ANXA6 (Annexin) in Cavia porcellus

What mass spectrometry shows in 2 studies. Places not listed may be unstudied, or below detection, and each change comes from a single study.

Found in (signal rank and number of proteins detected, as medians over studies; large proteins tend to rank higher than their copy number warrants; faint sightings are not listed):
- sclera | #63 of 6100 (1 study)
- choroid | #120 of 6700 (1 study)
- cochlea | #120 of 1300 (1 study)
- retina | #370 of 6600 (1 study)